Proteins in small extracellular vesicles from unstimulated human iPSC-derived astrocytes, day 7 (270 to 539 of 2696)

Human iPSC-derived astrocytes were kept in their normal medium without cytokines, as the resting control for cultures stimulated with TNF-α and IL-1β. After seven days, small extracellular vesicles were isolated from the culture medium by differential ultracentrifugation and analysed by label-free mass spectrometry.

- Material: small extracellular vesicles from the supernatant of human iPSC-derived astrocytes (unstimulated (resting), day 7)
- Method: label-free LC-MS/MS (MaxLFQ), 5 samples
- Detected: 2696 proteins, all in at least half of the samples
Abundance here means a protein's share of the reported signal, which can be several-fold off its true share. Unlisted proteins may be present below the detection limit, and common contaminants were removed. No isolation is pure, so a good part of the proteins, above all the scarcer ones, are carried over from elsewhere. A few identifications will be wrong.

- STXBP3 [O00186] | 0.058%, usual location: cytoplasm and cytosol
- AP2A1 [O95782] | 0.057%, usual location: cell membrane and membrane
- PRSS23 [O95084] | 0.057%, usual location: secreted
- EFNB2 [P52799] | 0.057%, usual location: cell membrane and cell junction
- CXADR [P78310] | 0.057%, usual location: cell membrane and basolateral cell membrane
- SDC2 [P34741] | 0.057%, usual location: membrane
- ATP1B3 [P54709] | 0.057%, usual location: apical cell membrane and basolateral cell membrane
- CALR [P27797] | 0.057%, usual location: endoplasmic reticulum and cytoplasm
- MRC2 [Q9UBG0] | 0.056%, usual location: membrane
- ENAH [Q8N8S7] | 0.056%, usual location: cytoplasm and cytoskeleton
- KPNB1 [Q14974] | 0.056%, usual location: cytoplasm and nucleus
- RAB14 [P61106] | 0.056%, usual location: recycling endosome and early endosome membrane
- LAMA4 [Q16363] | 0.056%, usual location: secreted and extracellular space
- SEPTIN2 [Q15019] | 0.056%, usual location: cytoplasm and cytoskeleton
- RP2 [O75695] | 0.056%, usual location: cell membrane and cell projection
- TSG101 [Q99816] | 0.055%, usual location: cytoplasm and early endosome membrane
- DDAH2 [O95865] | 0.055%, usual location: cytoplasm and mitochondrion
- TAGLN2 [P37802] | 0.055%
- GPRC5B [Q9NZH0] | 0.055%, usual location: cell membrane and cytoplasmic vesicle membrane
- SEPTIN7 [Q16181] | 0.054%, usual location: cytoplasm and chromosome
- PACSIN2 [Q9UNF0] | 0.054%, usual location: cytoplasm and cytoskeleton
- SCARB2 [Q14108] | 0.054%, usual location: lysosome
- SLC39A10 [Q9ULF5] | 0.053%, usual location: cell membrane and apical cell membrane
- YES1 [P07947] | 0.053%, usual location: cell membrane and cytoplasm
- IGSF3 [O75054] | 0.052%, usual location: membrane
- MDH1 [P40925] | 0.052%, usual location: cytoplasm and cytosol
- ST13/ST13P5 [P50502] | 0.052%, usual location: cytoplasm
- UGDH [O60701] | 0.052%
- FHL1 [Q13642] | 0.052%, usual location: cytoplasm and nucleus
- GFAP [P14136] | 0.052%, usual location: cytoplasm
- PPP2R1A [P30153] | 0.052%, usual location: cytoplasm and nucleus
- SLC44A1 [Q8WWI5] | 0.051%, usual location: cell membrane and mitochondrion
- NRP2 [O60462] | 0.051%, usual location: membrane and secreted
- TLN2 [Q9Y4G6] | 0.051%, usual location: cytoplasm and cell junction
- ALDH9A1 [P49189] | 0.051%, usual location: cytoplasm and cytosol
- CELSR2 [Q9HCU4] | 0.05%, usual location: cell membrane
- GNA13 [Q14344] | 0.05%, usual location: cell membrane and melanosome
- ADAM9 [Q13443] | 0.05%, usual location: cell membrane and secreted
- LAMA5 [O15230] | 0.05%, usual location: secreted and extracellular space
- ACTR2 [P61160] | 0.05%, usual location: cytoplasm and cytoskeleton
- SEPTIN11 [Q9NVA2] | 0.049%, usual location: cytoplasm and cytoskeleton
- MYO1C [O00159] | 0.049%, usual location: cytoplasm and nucleus
- COTL1 [Q14019] | 0.048%, usual location: cytoplasm and cytoskeleton
- TSPAN6 [O43657] | 0.048%, usual location: membrane
- CP [P00450] | 0.048%, usual location: secreted
- SCRIB [Q14160] | 0.048%, usual location: cell membrane and cell junction
- RALA [P11233] | 0.047%, usual location: cell membrane and cleavage furrow
- PSAT1 [Q9Y617] | 0.047%
- NECTIN2 [Q92692] | 0.047%, usual location: cell membrane
- CCT5 [P48643] | 0.047%, usual location: cytoplasm and cytoskeleton
- ITGB4 [P16144] | 0.046%, usual location: cell membrane and cell junction
- ARF1/ARF3 [P84077] | 0.046%, usual location: Golgi and synapse
- TCP1 [P17987] | 0.046%, usual location: cytoplasm and cytosol
- ITGA2 [P17301] | 0.046%, usual location: membrane
- RAN [P62826] | 0.046%, usual location: nucleus and cytoplasm
- PPP1CB [P62140] | 0.045%, usual location: cytoplasm and nucleus
- GLUD1/GLUD2 [P00367] | 0.045%, usual location: mitochondrion and endoplasmic reticulum
- HRAS [P01112] | 0.045%, usual location: cell membrane and Golgi
- ARL8A [Q96BM9] | 0.045%, usual location: late endosome membrane and lysosome
- VAMP3 [Q15836] | 0.045%, usual location: early endosome membrane and recycling endosome membrane
- CRMP1 [Q14194] | 0.044%, usual location: cytoplasm and cytoskeleton
- CCT6A [P40227] | 0.044%, usual location: cytoplasm
- PLXNB1 [O43157] | 0.044%, usual location: cell membrane and secreted
- SLC16A1 [P53985] | 0.044%, usual location: cell membrane and basolateral cell membrane
- ITGA5 [P08648] | 0.044%, usual location: cell membrane and cell junction
- EIF4A2 [Q14240] | 0.044%
- P4HB [P07237] | 0.044%, usual location: endoplasmic reticulum and melanosome
- CDCP1 [Q9H5V8] | 0.044%, usual location: cell membrane and secreted
- NF2 [P35240] | 0.044%, usual location: cell projection and filopodium membrane
- MTHFD1 [P11586] | 0.044%, usual location: cytoplasm
- IPO5 [O00410] | 0.043%, usual location: cytoplasm and nucleus
- SOD1 [P00441] | 0.043%, usual location: cytoplasm and nucleus
- CELSR1 [Q9NYQ6] | 0.043%, usual location: cell membrane
- ITGB3 [P05106] | 0.043%, usual location: cell membrane and cell projection
- PLS3 [P13797] | 0.043%, usual location: cytoplasm
- TXN [P10599] | 0.043%, usual location: nucleus and cytoplasm
- G6PD [P11413] | 0.043%, usual location: cytoplasm and cytosol
- RTN4 [Q9NQC3] | 0.043%, usual location: endoplasmic reticulum and cell membrane
- PYGL [P06737] | 0.043%, usual location: cytoplasm and cytosol
- RPS8 [P62241] | 0.042%, usual location: cytoplasm and membrane
- RAB13 [P51153] | 0.042%, usual location: cell membrane and cytoplasmic vesicle membrane
- SLC1A3 [P43003] | 0.042%, usual location: cell membrane
- TAOK1 [Q7L7X3] | 0.042%, usual location: cytoplasm
- CORO1C [Q9ULV4] | 0.041%, usual location: cell membrane and cell projection
- DCTN1 [Q14203] | 0.041%, usual location: cytoplasm and cytoskeleton
- LGALS3 [P17931] | 0.041%, usual location: cytoplasm and nucleus
- MYL12A/MYL12B [P19105] | 0.041%
- CCT4 [P50991] | 0.04%, usual location: cytoplasm and melanosome
- IGF1R [P08069] | 0.04%, usual location: cell membrane
- GPI [P06744] | 0.04%, usual location: cytoplasm and secreted
- ABI1 [Q8IZP0] | 0.04%, usual location: cytoplasm and nucleus
- ITGA6 [P23229] | 0.04%, usual location: cell membrane
- SRGAP3 [O43295] | 0.04%
- ACTR1A [P61163] | 0.04%, usual location: cytoplasm and cytoskeleton
- UTRN [P46939] | 0.04%, usual location: postsynaptic cell membrane and cytoplasm
- RRAS [P10301] | 0.04%, usual location: cell membrane
- NPEPPS [P55786] | 0.039%, usual location: cytoplasm and cytosol
- ESD [P10768] | 0.039%, usual location: cytoplasm and cytoplasmic vesicle
- H2AX/H2AC1 [P16104] | 0.039%, usual location: nucleus and chromosome
- RNH1 [P13489] | 0.039%, usual location: cytoplasm and nucleus
- CADM4 [Q8NFZ8] | 0.039%, usual location: membrane
- ACAT2 [Q9BWD1] | 0.039%, usual location: cytoplasm and cytosol
- SLC12A2 [P55011] | 0.039%, usual location: basolateral cell membrane
- CAT [P04040] | 0.038%, usual location: peroxisome
- LAMB2 [P55268] | 0.038%, usual location: secreted and extracellular space
- JAM3 [Q9BX67] | 0.038%, usual location: cell membrane and cell junction
- PCBP1 [Q15365] | 0.038%, usual location: nucleus and cytoplasm
- HMGCS1 [Q01581] | 0.038%, usual location: cytoplasm
- NOTCH1 [P46531] | 0.038%, usual location: cell membrane and late endosome membrane
- PALLD [Q8WX93] | 0.038%, usual location: cytoplasm and cytoskeleton
- RAP2A [P10114] | 0.038%, usual location: midbody and cell projection
- PFN2 [P35080] | 0.038%, usual location: cytoplasm and cytoskeleton
- RAB31 [Q13636] | 0.038%, usual location: Golgi and early endosome
- L1CAM [P32004] | 0.037%, usual location: cell membrane and cell projection
- VPS35 [Q96QK1] | 0.037%, usual location: cytoplasm and membrane
- TPT1 [P13693] | 0.037%, usual location: cytoplasm
- GNA11 [P29992] | 0.037%, usual location: cell membrane and cytoplasm
- UBE2N [P61088] | 0.037%, usual location: nucleus and cytoplasm
- RAB2A [P61019] | 0.037%, usual location: endoplasmic reticulum and melanosome
- USP5 [P45974] | 0.037%, usual location: cytoplasm and stress granule
- NAP1L1 [P55209] | 0.036%, usual location: nucleus and melanosome
- ADGRL3 [Q9HAR2] | 0.036%, usual location: cell membrane and postsynaptic cell membrane
- CAMK2D [Q13557] | 0.036%, usual location: cell membrane and sarcolemma
- DPYSL5 [Q9BPU6] | 0.036%, usual location: cytoplasm
- JAM2 [P57087] | 0.036%, usual location: cell membrane and cell junction
- COL14A1 [Q05707] | 0.036%, usual location: secreted and extracellular space
- CSRP1 [P21291] | 0.036%, usual location: nucleus
- CPNE3 [O75131] | 0.036%, usual location: nucleus and cytoplasm
- PAFAH1B1 [P43034] | 0.036%, usual location: cytoplasm and cytoskeleton
- FABP5 [Q01469] | 0.036%, usual location: cytoplasm and nucleus
- EHD2 [Q9NZN4] | 0.036%, usual location: cell membrane and membrane
- ERBIN [Q96RT1] | 0.036%, usual location: cell junction and hemidesmosome
- AARS1 [P49588] | 0.036%, usual location: cytoplasm and nucleus
- MAPK1 [P28482] | 0.035%, usual location: cytoplasm and cytoskeleton
- EEF1G [P26641] | 0.035%
- PLD3 [Q8IV08] | 0.035%, usual location: endoplasmic reticulum and lysosome
- PLCD3 [Q8N3E9] | 0.035%, usual location: membrane and cytoplasm
- EEF1D [P29692] | 0.035%, usual location: nucleus
- CEMIP2 [Q9UHN6] | 0.035%, usual location: cell membrane
- ANXA7 [P20073] | 0.035%
- HEG1 [Q9ULI3] | 0.034%, usual location: cell membrane and cell junction
- CALU [O43852] | 0.034%, usual location: endoplasmic reticulum and Golgi
- RAB35 [Q15286] | 0.034%, usual location: cell membrane and membrane
- GLRX3 [O76003] | 0.034%, usual location: cytoplasm and cytosol
- FLOT1 [O75955] | 0.034%, usual location: cell membrane and endosome
- PHGDH [O43175] | 0.034%
- ARPC2 [O15144] | 0.034%, usual location: cytoplasm and cytoskeleton
- PFKP [Q01813] | 0.034%, usual location: cytoplasm
- SCRN1 [Q12765] | 0.034%, usual location: cytoplasm
- CAV1 [Q03135] | 0.034%, usual location: Golgi and cell membrane
- EIF4A1 [P60842] | 0.034%, usual location: cytoplasm and perinuclear region
- CCT7 [Q99832] | 0.034%, usual location: cytoplasm
- FLOT2 [Q14254] | 0.034%, usual location: cell membrane and membrane
- RAB8B [Q92930] | 0.034%, usual location: cell membrane and cytoplasmic vesicle
- PAICS [P22234] | 0.033%
- PLXNA2 [O75051] | 0.033%, usual location: cell membrane
- CFL2 [Q9Y281] | 0.033%, usual location: nucleus and cytoplasm
- YKT6 [O15498] | 0.033%, usual location: cytoplasm and cytosol
- SNAP23 [O00161] | 0.033%, usual location: cell membrane and synapse
- SLC20A2 [Q08357] | 0.033%, usual location: cell membrane and apical cell membrane
- H3C1/H3C15/H3-4 [P68431] | 0.033%, usual location: nucleus and chromosome
- RASA3 [Q14644] | 0.033%, usual location: cell membrane
- CPNE2 [Q96FN4] | 0.032%, usual location: cytoplasm and nucleus
- RPS3 [P23396] | 0.032%, usual location: cytoplasm and nucleus
- ARL3 [P36405] | 0.032%, usual location: Golgi and cytoplasm
- NAPA [P54920] | 0.032%, usual location: cell membrane
- ATIC [P31939] | 0.032%, usual location: cytoplasm and cytosol
- TUBB6 [Q9BUF5] | 0.032%, usual location: cytoplasm and cytoskeleton
- RACK1 [P63244] | 0.032%, usual location: cell membrane and cytoplasm
- PPA1 [Q15181] | 0.032%, usual location: cytoplasm
- PTPRA [P18433] | 0.032%, usual location: cell membrane and cell junction
- NIBAN1 [Q9BZQ8] | 0.032%, usual location: cytoplasm and membrane
- AIDA [Q96BJ3] | 0.032%
- MDK [P21741] | 0.032%, usual location: secreted
- UGP2 [Q16851] | 0.031%, usual location: cytoplasm
- VCAM1 [P19320] | 0.031%, usual location: cell membrane and secreted
- DCTN2 [Q13561] | 0.031%, usual location: cytoplasm and cytoskeleton
- PTPRZ1 [P23471] | 0.031%, usual location: cell membrane and secreted
- TFRC [P02786] | 0.031%, usual location: cell membrane and melanosome
- STXBP1 [P61764] | 0.031%, usual location: cytoplasm and cytosol
- ASS1 [P00966] | 0.031%, usual location: cytoplasm and cytosol
- GNG2 [P59768] | 0.031%, usual location: cell membrane
- B2M [F5H6I0] | 0.031%
- CD34 [P28906] | 0.03%, usual location: membrane
- CNDP2 [Q96KP4] | 0.03%, usual location: cytoplasm
- KLC1 [Q07866] | 0.03%, usual location: cell projection and growth cone
- PDIA4 [P13667] | 0.03%, usual location: endoplasmic reticulum and melanosome
- EEA1 [Q15075] | 0.03%, usual location: cytoplasm and early endosome membrane
- RPL7A [P62424] | 0.03%, usual location: cytoplasm
- SND1 [Q7KZF4] | 0.029%, usual location: cytoplasm and nucleus
- IST1 [P53990] | 0.029%, usual location: cytoplasmic vesicle and cytoplasm
- NAP1L4 [Q99733] | 0.029%, usual location: nucleus and cytoplasm
- RHOG [P84095] | 0.029%, usual location: cell membrane
- PLCB1 [Q9NQ66] | 0.029%, usual location: nucleus and cytoplasm
- PTN [P21246] | 0.029%, usual location: secreted
- SLC2A1 [P11166] | 0.029%, usual location: cell membrane and melanosome
- ARPC1A [Q92747] | 0.029%, usual location: cytoplasm and cytoskeleton
- DCHS1 [Q96JQ0] | 0.028%, usual location: cell membrane
- PARVA [Q9NVD7] | 0.028%, usual location: cell junction and focal adhesion
- RAI14 [Q9P0K7] | 0.028%, usual location: cytoplasm and cytoskeleton
- GLO1 [Q04760] | 0.028%
- S100A13 [Q99584] | 0.028%, usual location: cytoplasm and secreted
- PRDX5 [P30044] | 0.028%, usual location: mitochondrion and cytoplasm
- MIF [P14174] | 0.028%, usual location: secreted and cytoplasm
- ANO6 [Q4KMQ2] | 0.028%, usual location: cell membrane
- RPL3 [P39023] | 0.027%, usual location: nucleus and nucleolus
- PSMA7 [O14818] | 0.027%, usual location: cytoplasm and nucleus
- NRAS [P01111] | 0.027%, usual location: cell membrane and Golgi
- SPARC [P09486] | 0.027%, usual location: secreted and extracellular space
- RPS2 [P15880] | 0.027%, usual location: cytoplasm and nucleus
- H1-2 [P16403] | 0.027%, usual location: nucleus and chromosome
- PDLIM1 [O00151] | 0.027%, usual location: cytoplasm and cytoskeleton
- SDK1 [Q7Z5N4] | 0.027%, usual location: cell membrane and synapse
- NARS1 [O43776] | 0.027%, usual location: cytoplasm
- PEA15 [Q15121] | 0.027%, usual location: cytoplasm
- ANGPTL2 [Q9UKU9] | 0.026%, usual location: secreted
- PSME1 [Q06323] | 0.026%
- NOTCH3 [Q9UM47] | 0.026%, usual location: cell membrane and nucleus
- TXNRD1 [Q16881] | 0.026%, usual location: cytoplasm and nucleus
- PTPN11 [Q06124] | 0.026%, usual location: cytoplasm and nucleus
- SERPINH1 [P50454] | 0.026%, usual location: endoplasmic reticulum
- SLC39A6 [Q13433] | 0.026%, usual location: cell membrane and cell projection
- DAAM1 [Q9Y4D1] | 0.026%, usual location: cytoplasm and cytoskeleton
- ITSN1 [Q15811] | 0.026%, usual location: endomembrane system and synapse
- LAMP2 [P13473] | 0.026%, usual location: lysosome and endosome membrane
- SERINC5 [Q86VE9] | 0.026%, usual location: cell membrane and cytoplasm
- RPS3A [P61247] | 0.026%, usual location: cytoplasm and nucleus
- STX12 [Q86Y82] | 0.026%, usual location: endosome membrane and Golgi
- PSMA5 [P28066] | 0.026%, usual location: cytoplasm and nucleus
- ECE1 [P42892] | 0.026%, usual location: cell membrane
- ATP6V1B2 [P21281] | 0.026%, usual location: apical cell membrane and melanosome
- GIPC1 [O14908] | 0.025%, usual location: cytoplasm and membrane
- PABPC1 [P11940] | 0.025%, usual location: cytoplasm and stress granule
- EPHA4 [P54764] | 0.025%, usual location: cell membrane and cell projection
- ATP6V1A [P38606] | 0.025%, usual location: cytoplasm and cytosol
- HSPD1 [P10809] | 0.025%, usual location: mitochondrion
- PCDHGB6 [Q9Y5F9] | 0.025%, usual location: cell membrane
- PTGES3 [Q15185] | 0.025%, usual location: cytoplasm
- PSMA6 [P60900] | 0.025%, usual location: cytoplasm and nucleus
- PLIN3 [O60664] | 0.025%, usual location: lipid droplet and endosome membrane
- RAP2B [P61225] | 0.025%, usual location: recycling endosome membrane
- RPLP2 [P05387] | 0.025%
- HSPH1 [Q92598] | 0.024%, usual location: cytoplasm
- FDPS [P14324] | 0.024%, usual location: cytoplasm
- GNAI1 [P63096] | 0.024%, usual location: nucleus and cytoplasm
- DNAJA1 [P31689] | 0.024%, usual location: membrane and cytoplasm
- HYOU1 [Q9Y4L1] | 0.024%, usual location: endoplasmic reticulum
- MVB12B [Q9H7P6] | 0.024%, usual location: endosome and late endosome membrane
- YBX1 [P67809] | 0.024%, usual location: cytoplasm and nucleus
- WARS1 [P23381] | 0.024%, usual location: cytoplasm
- FAS [P25445] | 0.024%, usual location: cell membrane and membrane raft
- CHMP2A [O43633] | 0.024%, usual location: late endosome membrane and nucleus
- ALDH8A1 [Q9H2A2] | 0.023%, usual location: cytoplasm
- PPIB [P23284] | 0.023%, usual location: virion and endoplasmic reticulum
- MMP15 [P51511] | 0.023%, usual location: membrane
- STK10 [O94804] | 0.023%, usual location: cell membrane
- PRKAR2A [P13861] | 0.023%, usual location: cytoplasm and cell membrane
- GPC6 [Q9Y625] | 0.023%, usual location: cell membrane and secreted
- ENO2 [P09104] | 0.023%, usual location: cytoplasm and cell membrane
- PLCB3 [Q01970] | 0.023%, usual location: cytoplasm and membrane
- RAB8A [P61006] | 0.023%, usual location: cell membrane and Golgi
- ILK [Q13418] | 0.023%, usual location: cell junction and focal adhesion
- CAPN2 [P17655] | 0.023%, usual location: cytoplasm and cell membrane
- FAM234A [Q9H0X4] | 0.023%, usual location: membrane
- RPLP0/RPLP0P6 [P05388] | 0.023%, usual location: nucleus and cytoplasm
- CYRIB [Q9NUQ9] | 0.023%, usual location: membrane and mitochondrion
- TENM4 [Q6N022] | 0.023%, usual location: cell membrane and cell projection
- GANAB [Q14697] | 0.023%, usual location: endoplasmic reticulum and Golgi
- CNN3 [Q15417] | 0.022%
- VLDLR [P98155] | 0.022%, usual location: cell membrane and membrane